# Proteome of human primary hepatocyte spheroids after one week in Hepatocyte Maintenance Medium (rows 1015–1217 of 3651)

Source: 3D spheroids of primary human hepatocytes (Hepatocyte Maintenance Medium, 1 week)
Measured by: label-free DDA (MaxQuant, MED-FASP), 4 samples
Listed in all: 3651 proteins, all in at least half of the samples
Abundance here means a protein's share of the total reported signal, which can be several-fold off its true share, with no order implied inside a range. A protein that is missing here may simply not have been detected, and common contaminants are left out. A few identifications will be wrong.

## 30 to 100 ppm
Kynurenine/alpha-aminoadipate aminotransferase, mitochondrial (AADAT)
ATP-binding cassette sub-family A member 6 (ABCA6)
ATP-binding cassette sub-family C member 6 (ABCC6)
Complex I assembly factor ACAD9, mitochondrial (ACAD9)
Acyl-coenzyme A thioesterase 9, mitochondrial (ACOT9)
Peroxisomal acyl-coenzyme A oxidase 3 (ACOX3)
Low molecular weight phosphotyrosine protein phosphatase (ACP1)
Medium-chain acyl-CoA ligase ACSF2, mitochondrial (ACSF2)
Malonate--CoA ligase ACSF3, mitochondrial (ACSF3)
Proteasomal ubiquitin receptor ADRM1 (ADRM1)
Afamin (AFM)
Adenylate kinase isoenzyme 1 (AK1)
Probable imidazolonepropionase (AMDHD1)
Angiopoietin-related protein 3 (ANGPTL3)
Acidic leucine-rich nuclear phosphoprotein 32 family member A (ANP32A)
AP-2 complex subunit alpha-2 (AP2A2)
AP-2 complex subunit mu (AP2M1)
Apolipoprotein A-V (APOA5)
ADP-ribosylation factor-like protein 1 (ARL1)
Damage-control phosphatase ARMT1 (ARMT1)
Probable bifunctional dTTP/UTP pyrophosphatase/methyltransferase protein (ASMTL)
Gamma-butyrobetaine dioxygenase (BBOX1)
BH3-interacting domain death agonist (BID)
C4b-binding protein alpha chain (C4BPA)
F-actin-capping protein subunit alpha-1 (CAPZA1)
Calpastatin (CAST)
PAT complex subunit CCDC47 (CCDC47)
Hsp90 co-chaperone Cdc37 (CDC37)
Protein CDV3 homolog (CDV3)
Cingulin (CGN)
Choline dehydrogenase, mitochondrial (CHDH)
CDGSH iron-sulfur domain-containing protein 3, mitochondrial (CISD3)
Putative lipid scramblase CLPTM1 (CLPTM1)
Clathrin light chain A (CLTA)
Clathrin light chain B (CLTB)
2',3'-cyclic-nucleotide 3'-phosphodiesterase (CNP)
Canopy FGF signaling regulator 2 (CNPY2)
Collagen alpha-1(I) chain (COL1A1)
Collagen alpha-3(VI) chain (COL6A3)
Coatomer subunit epsilon (COPE)
Coronin-1B (CORO1B)
Serine/threonine-protein phosphatase CPPED1 (CPPED1)
Cold shock domain-containing protein E1 (CSDE1)
Cytochrome P450 2D6 (CYP2D6/CYP2D7)
Dynactin subunit 2 (DCTN2)
ATP-dependent RNA helicase DDX19A (DDX19A)
Dehydrogenase/reductase SDR family member 2, mitochondrial (DHRS2)
Diablo IAP-binding mitochondrial protein (DIABLO)
DnaJ homolog subfamily B member 11 (DNAJB11)
Dynamin-2 (DNM2)
EH domain-containing protein 1 (EHD1)
Eukaryotic translation initiation factor 2 subunit 1 (EIF2S1)
Eukaryotic translation initiation factor 3 subunit B (EIF3B)
Eukaryotic translation initiation factor 3 subunit C (EIF3C/EIF3CL)
Eukaryotic translation initiation factor 3 subunit F (EIF3F)
Eukaryotic initiation factor 4A-III (EIF4A3)
ELAV-like protein 1 (ELAVL1)
Beta-enolase (ENO3)
Enhancer of rudimentary homolog (ERH)
Constitutive coactivator of PPAR-gamma-like protein 1 (FAM120A)
rRNA 2'-O-methyltransferase fibrillarin (FBL)
F-box only protein 2 (FBXO2)
Fermitin family homolog 2 (FERMT2)
Fructosamine-3-kinase (FN3K)
Tissue alpha-L-fucosidase (FUCA1)
Frataxin, mitochondrial (FXN)
Lysosomal alpha-glucosidase (GAA)
Galactose mutarotase (GALM)
Trifunctional purine biosynthetic protein adenosine-3 (GART)
Glutamate--cysteine ligase regulatory subunit (GCLM)
Glutaredoxin-1 (GLRX)
Glutaredoxin-3 (GLRX3)
Mannose-1-phosphate guanylyltransferase regulatory subunit alpha (GMPPA)
Guanine nucleotide-binding protein G(I)/G(S)/G(T) subunit beta-1 (GNB1)
Eukaryotic peptide chain release factor GTP-binding subunit ERF3A (GSPT1)
Glycogenin-2 (GYG2)
Histone H1.0 (H1-0)
Very-long-chain (3R)-3-hydroxyacyl-CoA dehydratase 2 (HACD2)
2-Hydroxyacid oxidase 2 (HAO2)
Heme-binding protein 2 (HEBP2)
Beta-hexosaminidase subunit alpha (HEXA)
HIG1 domain family member 1A, mitochondrial (HIGD1A)
Adenosine 5'-monophosphoramidase HINT2 (HINT2)
HLA class I histocompatibility antigen, A alpha chain (HLA-A)
Heterogeneous nuclear ribonucleoprotein A/B (HNRNPAB)
15-hydroxyprostaglandin dehydrogenase [NAD(+)] (HPGD)
3 beta-hydroxysteroid dehydrogenase type 7 (HSD3B7)
Protein HTATIP2 (HTATIP2)
Isoleucine--tRNA ligase, cytoplasmic (IARS1)
Interleukin enhancer-binding factor 3 (ILF3)
Inverted formin-2 (INF2)
Integrin alpha-1 (ITGA1)
Inter-alpha-trypsin inhibitor heavy chain H1 (ITIH1)
Importin subunit alpha-7 (KPNA6)
Kinectin (KTN1)
Galectin-1 (LGALS1)
Lamin-B1 (LMNB1)
Leucine-rich repeat flightless-interacting protein 1 (LRRFIP1)
Lysophospholipase-like protein 1 (LYPLAL1)
Microtubule-actin cross-linking factor 1, isoforms 1/2/3/4/5 (MACF1)
Dolichyl-diphosphooligosaccharide--protein glycosyltransferase subunit MAGT1 (MAGT1)
m-AAA protease-interacting protein 1, mitochondrial (MAIP1)
Mesencephalic astrocyte-derived neurotrophic factor (MANF)
Dual specificity mitogen-activated protein kinase kinase 1 (MAP2K1)
S-adenosylmethionine synthase isoform type-2 (MAT2A)
Matrin-3 (MATR3)
Transport and Golgi organization protein 1 homolog (MIA3)
Macrophage migration inhibitory factor (MIF)
Malonyl-CoA decarboxylase, mitochondrial (MLYCD)
Methylmalonic aciduria type A protein, mitochondrial (MMAA)
Protein LYRIC (MTDH)
Myotrophin (MTPN)
Unconventional myosin-XVIIIa (MYO18A)
N-acetylneuraminate-9-phosphate synthase (NANS)
N-acetyltransferase 8 (NAT8)
NAD(P)H-hydrate epimerase (NAXE)
NADH dehydrogenase [ubiquinone] 1 alpha subcomplex subunit 13 (NDUFA13)
NADH dehydrogenase [ubiquinone] 1 alpha subcomplex subunit 3 (NDUFA3)
NADH dehydrogenase [ubiquinone] 1 alpha subcomplex subunit 5 (NDUFA5)
NADH dehydrogenase [ubiquinone] 1 alpha subcomplex subunit 8 (NDUFA8)
NADH dehydrogenase [ubiquinone] iron-sulfur protein 2, mitochondrial (NDUFS2)
NADH dehydrogenase [ubiquinone] iron-sulfur protein 7, mitochondrial (NDUFS7)
Protein NipSnap homolog 3A (NIPSNAP3A)
Deaminated glutathione amidase (NIT1)
2-oxoglutarate dehydrogenase-like, mitochondrial (OGDHL)
Obg-like ATPase 1 (OLA1)
Dynamin-like GTPase OPA1, mitochondrial (OPA1)
Platelet-activating factor acetylhydrolase IB subunit alpha2 (PAFAH1B2)
Poly(rC)-binding protein 2 (PCBP2)
Pyruvate dehydrogenase E1 component subunit beta, mitochondrial (PDHB)
Pyridoxal kinase (PDXK)
Serine/threonine-protein phosphatase PGAM5, mitochondrial (PGAM5)
Phosphorylase b kinase regulatory subunit beta (PHKB)
14 kDa phosphohistidine phosphatase (PHPT1)
Plastin-1 (PLS1)
Mitochondrial-processing peptidase subunit alpha (PMPCA)
Phosphomevalonate kinase (PMVK)
Periplakin (PPL)
Prolyl endopeptidase (PREP)
cAMP-dependent protein kinase catalytic subunit alpha (PRKACA)
Hydroxyproline dehydrogenase (PRODH2)
Proteasome subunit beta type-5 (PSMB5)
26S proteasome regulatory subunit 4 (PSMC1)
26S proteasome non-ATPase regulatory subunit 14 (PSMD14)
26S proteasome non-ATPase regulatory subunit 4 (PSMD4)
26S proteasome non-ATPase regulatory subunit 5 (PSMD5)
26S proteasome non-ATPase regulatory subunit 8 (PSMD8)
Paxillin (PXN)
Ras-related protein Rab-1B (RAB1B)
Ras-related protein Rab-32 (RAB32)
Ras-related protein Rab-8A (RAB8A)
RNA-binding motif protein, X chromosome (RBMX)
Regulator of microtubule dynamics protein 2 (RMDN2)
Large ribosomal subunit protein eL21 (RPL21)
Large ribosomal subunit protein eL24 (RPL24)
Large ribosomal subunit protein uL29 (RPL35)
Large ribosomal subunit protein eL36 (RPL36)
Small ribosomal subunit protein uS19 (RPS15)
Sorting and assembly machinery component 50 homolog (SAMM50)
Small COPII coat GTPase SAR1A (SAR1A)
Scavenger receptor class B member 1 (SCARB1)
Serine dehydratase-like (SDSL)
Signal peptidase complex catalytic subunit SEC11A (SEC11A)
Protein SEC13 homolog (SEC13)
Protein transport protein Sec24C (SEC24C)
Protein transport protein Sec61 subunit gamma (SEC61G)
Kallistatin (SERPINA4)
Plasma serine protease inhibitor (SERPINA5)
Plasminogen activator inhibitor 1 (SERPINE1)
Sideroflexin-5 (SFXN5)
S-phase kinase-associated protein 1 (SKP1)
Mitochondrial dicarboxylate carrier (SLC25A10)
Signal peptidase complex subunit 3 (SPCS3)
Signal recognition particle 9 kDa protein (SRP9)
Lupus La protein (SSB)
Signal transducer and activator of transcription 1-alpha/beta (STAT1)
Metalloreductase STEAP3 (STEAP3)
Dolichyl-diphosphooligosaccharide--protein glycosyltransferase subunit STT3B (STT3B)
Translational activator of cytochrome c oxidase 1 (TACO1)
TATA-binding protein-associated factor 2N (TAF15)
Protein THEM6 (THEM6)
Threonine synthase-like 1 (THNSL1)
TIR domain-containing adapter molecule 2 (TICAM2/TMED7)
Transmembrane emp24 domain-containing protein 9 (TMED9)
Tropomodulin-3 (TMOD3)
Torsin-1A-interacting protein 2 (TOR1AIP2)
Tripeptidyl-peptidase 2 (TPP2)
E3 ubiquitin/ISG15 ligase TRIM25 (TRIM25)
Elongation factor Ts, mitochondrial (TSFM)
Tetratricopeptide repeat protein 36 (TTC36)
Ubiquitin carboxyl-terminal hydrolase isozyme L3 (UCHL3)
E3 UFM1-protein ligase 1 (UFL1)
UDP-glucuronosyltransferase 1A3 (UGT1A3)
Cytochrome b-c1 complex subunit 9 (UQCR10)
Cytochrome b-c1 complex subunit 6, mitochondrial (UQCRH/UQCRHL)
Uroporphyrinogen decarboxylase (UROD)
Ubiquitin carboxyl-terminal hydrolase 14 (USP14)
Vimentin (VIM)
Pantetheinase (VNN1)
von Willebrand factor A domain-containing protein 8 (VWA8)
14-3-3 protein eta (YWHAH)
14-3-3 protein theta (YWHAQ)
Zyxin (ZYX)